**Proteins co-purifying with Strep/FLAG-tagged TTC30A versus a RAF1 control bait in human HEK293T cells**

TTC30A, also called IFT70A, is a subunit of the intraflagellar transport complex B (IFT-B), which carries cargo along the cilium towards its tip. Human HEK293T cells were transiently transfected with Strep/FLAG-tagged wild-type TTC30A, and the bait was purified on Strep-Tactin beads. Pull-downs with tagged RAF1, a kinase with no ciliary role, served as the reference.

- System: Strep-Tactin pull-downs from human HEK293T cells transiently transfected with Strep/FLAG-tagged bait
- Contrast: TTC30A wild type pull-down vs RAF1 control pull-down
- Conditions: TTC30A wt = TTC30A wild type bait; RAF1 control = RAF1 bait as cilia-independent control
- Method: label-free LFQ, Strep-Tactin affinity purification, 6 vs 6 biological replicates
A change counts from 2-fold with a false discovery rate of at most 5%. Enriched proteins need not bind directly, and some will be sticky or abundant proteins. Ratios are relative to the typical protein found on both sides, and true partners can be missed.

Of 1977 proteins compared, 21 were enriched.

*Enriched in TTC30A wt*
IFT70A [Q86WT1]: 1300×; IFT70B [Q8N4P2]: 410×; IFT56 [A0AVF1]: 150×; IFT74 [Q96LB3]: 120×; IFT81 [Q8WYA0]: 110×; IFT52 [Q9Y366]: 80×; IFT46 [Q9NQC8]: 72×; IFT22 [Q9H7X7]: 69×; IFT27 [Q9BW83]: 17×; IFT25 [Q9Y547]: 9.7×; THEM6 [Q8WUY1]: 4.7×; TMEM43 [Q9BTV4]: 4.3×; ALDH3A2 [P51648]: 4×; LNPK [Q9C0E8]: 4×; CACYBP [Q9HB71]: 3.4×; ILVBL [A1L0T0]: 3.3×; ATP5MG [O75964]: 2.9×; ATP5PO [P48047]: 2.7×; ATP5PD [O75947]: 2.5×; ATP5F1B [P06576]: 2.3×.

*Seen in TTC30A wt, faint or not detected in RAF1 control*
IFT88 [Q13099]: 6/6 replicates.

Most of the enriched proteins are subunits of the IFT-B1 core, including IFT88, IFT81, IFT74, IFT52, IFT46, IFT27, IFT25 and IFT22. IFT70B is the TTC30B paralogue, which is very similar in sequence to the bait, so part of its signal may come from shared peptides. The modest enrichment of ATP synthase subunits and other mitochondrial or ER proteins may reflect nonspecific binding rather than true partners.